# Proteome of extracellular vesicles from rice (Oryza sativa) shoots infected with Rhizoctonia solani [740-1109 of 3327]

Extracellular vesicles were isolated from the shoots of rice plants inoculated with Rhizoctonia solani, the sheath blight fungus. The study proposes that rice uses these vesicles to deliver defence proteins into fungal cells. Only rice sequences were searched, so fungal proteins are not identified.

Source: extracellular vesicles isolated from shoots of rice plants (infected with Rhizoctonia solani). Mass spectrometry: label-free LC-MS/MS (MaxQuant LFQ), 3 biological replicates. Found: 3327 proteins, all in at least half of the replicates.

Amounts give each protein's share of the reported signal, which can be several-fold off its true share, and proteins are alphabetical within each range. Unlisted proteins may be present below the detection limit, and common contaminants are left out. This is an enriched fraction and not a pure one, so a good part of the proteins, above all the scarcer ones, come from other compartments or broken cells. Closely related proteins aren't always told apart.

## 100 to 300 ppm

| gene name | description |
| --- | --- |
| 49D11.11 | Os02g0708400 protein |
| ABCG44 | ABC transporter G family member 44 |
| ACA5 | Calcium-transporting ATPase 5, plasma membrane-type |
| ACT7 | Actin-7 |
| ADH1 | Alcohol dehydrogenase 1 |
| ADK-A | Adenylate kinase 3 |
| BGLU27 | Beta-glucosidase 27 |
| BRI1 | Brassinosteroid LRR receptor kinase BRI1 |
| BURP3 | BURP domain-containing protein 3 |
| CAD8C | Probable cinnamyl alcohol dehydrogenase 8C |
| CC-1 | Cytochrome c |
| Cht6 | Chitinase 6 |
| COX2 | Cytochrome c oxidase subunit 2 |
| COX5C | Cytochrome c oxidase subunit 5C |
| CYN | Cyanate hydratase |
| DAPB1 | Probable 4-hydroxy-tetrahydrodipicolinate reductase 1, chloroplastic |
| DHN1 | Dehydrin DHN1 |
| GDH1 | Glutamate dehydrogenase 1, mitochondrial |
| GF14A | 14-3-3-like protein GF14-A |
| GLN2 | Glutamine synthetase, chloroplastic |
| GLO1 | Glycolate oxidase 1 |
| GME-2 | GDP-mannose 3,5-epimerase 2 |
| GSTZ5 | Protein IN2-1 homolog B |
| HSP81-2 | Heat shock protein 81-2 |
| LOC_Os03g01910 | Nascent polypeptide-associated complex subunit beta |
| LOC_Os03g04220 | glutathione transferase |
| LOC_Os03g05740 | Os03g0151900 protein |
| LOC_Os03g06230 | Expressed protein |
| LOC_Os03g07100 | Os03g0167000 protein |
| LOC_Os03g09210 | NADH dehydrogenase [ubiquinone] 1 alpha subcomplex subunit 13 |
| LOC_Os03g10370 | Os03g0200800 protein |
| LOC_Os03g11570 | Os03g0214600 protein |
| LOC_Os03g13730 | Translocase of chloroplast |
| LOC_Os03g16690 | Os03g0274000 protein |
| LOC_Os03g18420 | CHCH domain containing protein, expressed |
| LOC_Os03g21560 | Os03g0333400 protein |
| LOC_Os03g22740 | Nucleolar protein 58 |
| LOC_Os03g22950 | Acyl carrier protein |
| LOC_Os03g25390 | Novel plant SNARE 11, putative, expressed |
| LOC_Os03g29950 | Glucose-6-phosphate 1-dehydrogenase |
| LOC_Os03g32170 | Os03g0436400 protein |
| LOC_Os03g42220 | T-complex protein 1 subunit beta |
| LOC_Os03g46770 | Glycin-rich RNA-binding protein |
| LOC_Os03g48110 | Expressed protein |
| LOC_Os03g49580 | Eukaryotic peptide chain release factor subunit 1-2, putative, expressed |
| LOC_Os03g51000 | 3,4-dihydroxy-2-butanone kinase, putative, expressed |
| LOC_Os03g51080 | Glutamate decarboxylase |
| LOC_Os03g51250 | Adenylyl cyclase-associated protein |
| LOC_Os03g53270 | Os03g0744600 protein |
| LOC_Os03g53800 | Glycosyl hydrolase family 3 N terminal domain containing protein, expressed |
| LOC_Os03g57140 | Expressed protein |
| LOC_Os03g57320 | Expressed protein |
| LOC_Os03g59360 | Os03g0808300 protein |
| LOC_Os03g59610 | Os03g0810800 protein |
| LOC_Os03g60620 | Heat shock cognate 70 kDa protein 2, putative, expressed |
| LOC_Os03g61010 | non-specific serine/threonine protein kinase |
| LOC_Os03g62600 | Os03g0843100 protein |
| LOC_Os03g63410 | Elongation factor Tu |
| LOC_Os03g63430 | Os03g0851300 protein |
| LOC_Os10g01100 | non-specific serine/threonine protein kinase |
| LOC_Os10g05069 | Alpha-mannosidase |
| LOC_Os10g05730 | Armadillo/beta-catenin-like repeat family protein, expressed |
| LOC_Os10g10244 | Alanine--tRNA ligase |
| LOC_Os10g18820 | Dirigent protein |
| LOC_Os10g23100 | Os10g0377400 protein |
| LOC_Os10g38700 | Glutathione S-transferase |
| LOC_Os10g41820 | Dynamin-related protein 1C, putative, expressed |
| LOC_Os11g13750 | Expressed protein |
| LOC_Os11g13850 | Os11g0242400 protein |
| LOC_Os11g18570 | Cytochrome P450 family protein, expressed |
| LOC_Os11g19210 | Glycosyl hydrolase family 3 C terminal domain containing protein, expressed |
| LOC_Os11g24610 | 60S ribosomal protein L38, putative, expressed |
| LOC_Os11g32260 | Alpha-mannosidase |
| LOC_Os11g37080 | H/ACA ribonucleoprotein complex subunit |
| LOC_Os11g41610 | 40S ribosomal protein S29, putative, expressed |
| LOC_Os11g48040 | Mitochondrial carrier protein, expressed |
| LOC_Os12g04440 | 2-isopropylmalate synthase |
| LOC_Os12g14070 | 70 kDa heat shock protein |
| LOC_Os12g25710 | proline--tRNA ligase |
| LOC_Os12g28270 | Amidohydrolase family protein, expressed |
| LOC_Os12g32240 | Eukaryotic translation initiation factor 5A |
| LOC_Os12g38150 | Os12g0569300 protein |
| LOC_Os12g38640 | Expressed protein |
| LOC_Os12g43440 | Os12g0630100 protein |
| LYP6 | LysM domain-containing GPI-anchored protein LYP6 |
| MT-CYB | Cytochrome b |
| OGK1 | glycerol kinase |
| OJA1212_C06.25 | L-lactate dehydrogenase |
| OPR11 | Putative 12-oxophytodienoate reductase 11 |
| Os01g0104400 | Os01g0104400 protein |
| Os01g0108000 | Os01g0108000 protein |
| Os01g0142800 | Os01g0142800 protein |
| Os01g0144100 | Os01g0144100 protein |
| Os01g0168200 | Thioredoxin H4-1 |
| Os01g0172800 | Os01g0172800 protein |
| Os01g0191100 | Os01g0191100 protein |
| Os01g0191200 | Os01g0191200 protein |
| Os01g0216400 | Os01g0216400 protein |
| Os01g0253300 | Importin subunit alpha-1a |
| Os01g0260700 | Os01g0260700 protein |
| Os01g0276800 | Glucosidase 2 subunit beta |
| Os01g0312500 | Pectinesterase |
| Os01g0323000 | non-specific serine/threonine protein kinase |
| Os01g0335700 | Os01g0335700 protein |
| Os01g0338000 | Os01g0338000 protein |
| Os01g0611000 | Os01g0611000 protein |
| Os01g0615200 | Os01g0615200 protein |
| Os01g0673600 | Os01g0673600 protein |
| Os01g0710700 | Phospholipase A1-II 5 |
| Os01g0714900 | Os01g0714900 protein |
| Os01g0732100 | Os01g0732100 protein |
| Os01g0756600 | Os01g0756600 protein |
| Os01g0760600 | Aspartate aminotransferase, cytoplasmic |
| Os01g0763300 | Os01g0763300 protein |
| Os01g0799900 | Os01g0799900 protein |
| Os01g0868900 | Os01g0868900 protein |
| Os01g0889000 | Signal recognition particle subunit SRP72 |
| Os01g0896500 | Os01g0896500 protein |
| Os01g0908700 | Os01g0908700 protein |
| Os01g0926300 | Os01g0926300 protein |
| Os01g0946500 | Os01g0946500 protein |
| Os02g0105500 | Os02g0105500 protein |
| Os02g0109800 | Os02g0109800 protein |
| Os02g0122800 | Os02g0122800 protein |
| Os02g0123500 | Os02g0123500 protein |
| Os02g0125700 | Os02g0125700 protein |
| Os02g0127000 | ER membrane protein complex subunit 2 |
| Os02g0131400 | Os02g0131400 protein |
| Os02g0137200 | Large ribosomal subunit protein uL3c |
| Os02g0176100 | Os02g0176100 protein |
| Os02g0186500 | Os02g0186500 protein |
| Os02g0198300 | Os02g0198300 protein |
| Os02g0220600 | Elongation factor 1-gamma 1 |
| Os02g0229000 | 40S ribosomal protein S24 |
| Os02g0234800 | Os02g0234800 protein |
| Os02g0236800 | Peroxidase |
| Os02g0562700 | Gamma hydroxybutyrate dehydrogenase-like protein |
| Os02g0564200 | Os02g0564200 protein |
| Os02g0578400 | Os02g0578400 protein |
| Os02g0608900 | Os02g0608900 protein |
| Os02g0644100 | Os02g0644100 protein |
| Os02g0732500 | Os02g0732500 protein |
| Os02g0761900 | 4-hydroxy-4-methyl-2-oxoglutarate aldolase |
| Os02g0797500 | Aspartate aminotransferase |
| Os02g0804100 | 40S ribosomal protein S30 |
| Os02g0817700 | acetyl-CoA C-acyltransferase |
| Os02g0822300 | Os02g0822300 protein |
| Os02g0824700 | V-type proton ATPase subunit F |
| Os03g0119500 | Os03g0119500 protein |
| Os03g0129900 | NADH dehydrogenase [ubiquinone] 1 beta subcomplex subunit 7 |
| Os03g0194900 | Os03g0194900 protein |
| Os03g0399800 | Os03g0399800 protein |
| Os03g0405500 | Probable nucleoredoxin 1-1 |
| Os03g0405900 | Probable nucleoredoxin 1-2 |
| Os03g0606200 | Os03g0606200 protein |
| Os03g0625700 | Os03g0625700 protein |
| Os03g0661600 | Os03g0661600 protein |
| Os03g0712400 | Os03g0712400 protein |
| Os03g0801600 | Os03g0801600 protein |
| Os04g0117100 | Os04g0117100 protein |
| Os04g0234600 | Sedoheptulose-1,7-bisphosphatase, chloroplastic |
| Os04g0270200 | Os04g0270200 protein |
| Os04g0281900 | CASP-like protein 2A1 |
| Os04g0311400 | Os04g0311400 protein |
| Os04g0423400 | Os04g0423400 protein |
| Os04g0435500 | Os04g0435500 protein |
| Os04g0444600 | Os04g0444600 protein |
| Os04g0446300 | Signal peptidase complex subunit 2 |
| Os04g0447800 | Glutamate decarboxylase |
| Os04g0499300 | Eukaryotic translation initiation factor isoform 4G-1 |
| Os04g0505200 | OSJNBa0014K14.21 protein |
| Os04g0556300 | Glutathione peroxidase |
| Os04g0606500 | Os04g0606500 protein |
| Os04g0614650 | Os04g0614650 protein |
| Os04g0620066 | Os04g0620066 protein |
| Os04g0626400 | Os04g0626400 protein |
| Os04g0650800 | D-3-phosphoglycerate dehydrogenase |
| Os04g0659500 | Probable protein phosphatase 2C 45 |
| Os04g0685200 | Os04g0685200 protein |
| Os04g0688100 | Peroxidase |
| Os04g0688300 | Peroxidase |
| Os05g0104800 | Eukaryotic translation initiation factor 3 subunit F |
| Os05g0105100 | Os05g0105100 protein |
| Os05g0147400 | Chaperonin protein |
| Os05g0150900 | Histidine--tRNA ligase, cytoplasmic |
| Os05g0151400 | Os05g0151400 protein |
| Os05g0164100 | Os05g0164100 protein |
| Os05g0227600 | Os05g0227600 protein |
| Os05g0257100 | non-specific serine/threonine protein kinase |
| Os05g0291700 | Os05g0291700 protein |
| Os05g0292800 | Os05g0292800 protein |
| Os05g0310800 | Coatomer subunit delta-1 |
| Os05g0317200 | 4-coumarate--CoA ligase |
| Os05g0353400 | Importin-beta1 |
| Os05g0373300 | Os05g0373300 protein |
| Os05g0386900 | Os05g0386900 protein |
| Os05g0388600 | Os05g0388600 protein |
| Os05g0401200 | Os05g0401200 protein |
| Os05g0432400 | Os05g0432400 protein |
| Os05g0481100 | non-specific serine/threonine protein kinase |
| Os05g0501400 | Receptor-like serine/threonine-protein kinase |
| Os05g0543700 | Os05g0543700 protein |
| Os05g0548100 | Os05g0548100 protein |
| Os05g0556900 | Os05g0556900 protein |
| Os05g0559350 | Os05g0559350 protein |
| Os06g0114500 | Os06g0114500 protein |
| Os06g0128200 | LIMR family protein Os06g0128200 |
| Os06g0152100 | Profilin LP04 |
| Os06g0153800 | Proteasome subunit beta |
| Os06g0179000 | Os06g0179000 protein |
| Os06g0196600 | 3-oxoacyl-[acyl-carrier-protein] synthase |
| Os06g0218600 | Os06g0218600 protein |
| Os06g0264300 | Ubiquitin receptor RAD23 |
| Os06g0308300 | Os06g0308300 protein |
| Os06g0503400 | Reticulon-like protein |
| Os06g0562600 | T-complex protein 1 subunit epsilon |
| Os06g0594100 | 3-hydroxyisobutyryl-CoA hydrolase |
| Os06g0602600 | Os06g0602600 protein |
| Os06g0663800 | peptidylprolyl isomerase |
| Os06g0676600 | Os06g0676600 protein |
| Os06g0687800 | Os06g0687800 protein |
| Os06g0697000 | Xyloglucan endotransglucosylase/hydrolase |
| Os06g0705100 | Os06g0705100 protein |
| Os06g0712400 | Os06g0712400 protein |
| Os07g0109500 | Os07g0109500 protein |
| Os07g0114400 | Casein kinase II subunit alpha |
| Os07g0124500 | Eukaryotic translation initiation factor 3 subunit C |
| Os07g0134200 | non-specific serine/threonine protein kinase |
| Os07g0148800 | Os07g0148800 protein |
| Os07g0159800 | Os07g0159800 protein |
| Os07g0162500 | Os07g0162500 protein |
| Os07g0175600 | Os07g0175600 protein |
| Os07g0205000 | Cytochrome b-c1 complex subunit 7 |
| Os07g0222300 | Eukaryotic translation initiation factor 3 subunit E |
| Os07g0281700 | Putative aldehyde oxidase-like protein |
| Os07g0410100 | Acetyltransferase component of pyruvate dehydrogenase complex |
| Os07g0442900 | CASP-like protein 1D1 |
| Os07g0469100 | Os07g0469100 protein |
| Os07g0508300 | Os07g0508300 protein |
| Os07g0531500 | Os07g0531500 protein |
| Os07g0538200 | Os07g0538200 protein |
| Os07g0540100 | Os07g0540100 protein |
| Os07g0545400 | Probable histone H2A.2 |
| Os07g0561101 | Os07g0561101 protein |
| Os07g0565600 | Os07g0565600 protein |
| Os07g0585100 | Os07g0585100 protein |
| Os07g0597000 | Eukaryotic translation initiation factor 5A |
| Os07g0621300 | Os07g0621300 protein |
| Os07g0626500 | non-specific serine/threonine protein kinase |
| Os07g0628700 | Os07g0628700 protein |
| Os07g0636000 | Os07g0636000 protein |
| Os07g0640100 | Os07g0640100 protein |
| Os07g0677900 | Os07g0677900 protein |
| Os08g0102100 | Nicalin |
| Os08g0162600 | Os08g0162600 protein |
| Os08g0171700 | Os08g0171700 protein |
| Os08g0200300 | Photosystem II 10 kDa polypeptide, chloroplastic |
| Os08g0355400 | Os08g0355400 protein |
| Os08g0398700 | Aminopeptidase M1-B |
| Os08g0401800 | phospholipase D |
| Os08g0431500 | Os08g0431500 protein |
| Os08g0440800 | NADP-dependent glyceraldehyde-3-phosphate dehydrogenase |
| Os08g0500300 | Probable protein phosphatase 2C 66 |
| Os08g0524400 | Os08g0524400 protein |
| Os08g0525700 | Os08g0525700 protein |
| Os08g0548900 | Proteasome subunit alpha type-7-A |
| Os08g0553800 | Os08g0553800 protein |
| Os08g0566600 | Os08g0566600 protein |
| Os08g0567000 | Os08g0567000 protein |
| Os09g0253000 | Os09g0253000 protein |
| Os09g0346700 | Os09g0346700 protein |
| Os09g0440300 | aldehyde dehydrogenase (NAD(+)) |
| Os09g0441000 | Os09g0441000 protein |
| Os09g0444200 | phospholipid:diacylglycerol acyltransferase |
| Os09g0467200 | glutathione transferase |
| Os09g0482780 | Os09g0482780 protein |
| Os09g0484200 | Os09g0484200 protein |
| Os09g0513600 | Os09g0513600 protein |
| Os09g0538000 | Os09g0538000 protein |
| Os09g0543100 | Phospholipase D |
| Os09g0553900 | Os09g0553900 protein |
| Os10g0416100 | Os10g0416100 protein |
| Os10g0492300 | Os10g0492300 protein |
| Os10g0493600 | Alpha-galactosidase |
| Os10g0508000 | Os10g0508000 protein |
| Os11g0174000 | Coatomer subunit beta-1 |
| Os11g0291500 | Os11g0291500 protein |
| Os11g0546000 | Os11g0546000 protein |
| Os11g0599500 | DEAD-box ATP-dependent RNA helicase 52C |
| Os11g0673200 | Os11g0673200 protein |
| Os12g0568800 | Os12g0568800 protein |
| Os12g0595800 | Os12g0595800 protein |
| Os12g0623900 | 5-methyltetrahydropteroyltriglutamate--homocysteine methyltransferase 1 |
| OSJNBb0043H23.11 | Os05g0222200 protein |
| OsPBA1 | Proteasome subunit beta |
| OsRPN12 | 26S proteasome regulatory particle non-ATPase subunit12 |
| OsRPT4 | 26S proteasome regulatory particle triple-A ATPase subunit4 |
| P0028E10.18 | Os01g0168300 protein |
| P0617C02.114 | Os07g0105600 protein |
| P0618H09.12 | Os07g0674400 protein |
| PAA1 | Proteasome subunit alpha type-6 |
| PBD1 | Proteasome subunit beta type-2 |
| PDIL1-4 | Protein disulfide isomerase-like 1-4 |
| PDX11/PDX12 | Probable pyridoxal 5'-phosphate synthase subunit PDX1.1 |
| PFP-ALPHA | Pyrophosphate--fructose 6-phosphate 1-phosphotransferase subunit alpha |
| PHOT1A | Phototropin-1A |
| PHT1-1 | Inorganic phosphate transporter 1-1 |
| PIP2-7 | Probable aquaporin PIP2-7 |
| PLD2 | Phospholipase D alpha 2 |
| POX22.3 | Peroxidase 22.3 |
| PPDK1 | Pyruvate, phosphate dikinase 1, chloroplastic |
| PUB24 | U-box domain-containing protein 24 |
| REM4.1 | Remorin 4.1 |
| RGB1 | Guanine nucleotide-binding protein subunit beta |
| RIC2 | Ras-related protein RIC2 |
| RPL12-2 | Large ribosomal subunit protein bL12c |
| RPL30 | Large ribosomal subunit protein eL30 |
| rps11 | Mitochondrial ribosomal protein S11 |
| rps8 | Small ribosomal subunit protein uS8c |
| SBE1 | 1,4-alpha-glucan-branching enzyme, chloroplastic/amyloplastic |
| SCAMP3 | Secretory carrier-associated membrane protein 3 |
| SCAMP6 | Secretory carrier-associated membrane protein 6 |
| Sci1 | Os12g0437800 protein |
| SDH1 | Succinate dehydrogenase [ubiquinone] flavoprotein subunit, mitochondrial |
| SGT1 | Protein SGT1 homolog |
| SODCC2 | Superoxide dismutase [Cu-Zn] 2 |
| SUS6 | Sucrose synthase 6 |
| SUT2 | Sucrose transport protein SUT2 |
| TBP2 | 26S proteasome regulatory subunit 4 homolog |
| THF1 | Protein THYLAKOID FORMATION1, chloroplastic |
| TIM9 | Mitochondrial import inner membrane translocase subunit Tim9 |
| tom1 | Os02g0697300 protein |
| TPP2 | Tripeptidyl-peptidase 2 |
| TRN1 | Transportin-1 |
| XTH8 | Xyloglucan endotransglycosylase/hydrolase protein 8 |
| YCHF1 | Obg-like ATPase 1 |

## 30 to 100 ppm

| gene name | description |
| --- | --- |
| AIP2/AIP1 | DEAD-box ATP-dependent RNA helicase 15 |
| APX3 | Probable L-ascorbate peroxidase 3, peroxisomal |
| CML8 | Probable calcium-binding protein CML8 |
| EXPB2 | Expansin-B2 |
| GRC2 | Glutathione reductase, cytosolic |
| KMK0024M20.9 | Os06g0156600 protein |
| LKHA4 | Leucine aminopeptidase |
| LOC_Os03g52490 | Expressed protein |
| LOC_Os03g61710 | Galactokinase, putative, expressed |
| LOC_Os10g17280 | ATP synthase subunit gamma, mitochondrial |
| LOC_Os10g22950 | Anther ethylene-upregulated protein ER1, putative, expressed |
| LOC_Os10g41340 | Os10g0563000 protein |
| LOC_Os11g39650 | Os11g0610700 protein |
| LOC_Os12g02370 | Chalcone-flavonone isomerase family protein |
| MST3 | Sugar transport protein MST3 |
| MUB4 | Membrane-anchored ubiquitin-fold protein 4 |
| Os01g0549400 | DEAD-box ATP-dependent RNA helicase 40 |
| Os02g0542500 | Os02g0542500 protein |
| Os02g0612900 | Os02g0612900 protein |
| Os02g0751600 | peptidylprolyl isomerase |
| Os03g0683700 | Os03g0683700 protein |
| Os03g0717000 | Os03g0717000 protein |
| Os04g0227500 | Os04g0227500 protein |
| Os05g0516800 | Os05g0516800 protein |
| Os06g0175500 | Os06g0175500 protein |
| Os08g0120600 | Fructose-bisphosphate aldolase |
| Os09g0373000 | Mitochondrial pyruvate carrier |
| Os10g0518200 | Os10g0518200 protein |
| OsPBB1 | Proteasome subunit beta |
| prx15 | Peroxidase |
| PRXIIF | Peroxiredoxin-2F, mitochondrial |
| SAM1 | S-adenosylmethionine synthase 1 |
| SAM2 | S-adenosylmethionine synthase 2 |
| UAH | Ureidoglycolate hydrolase |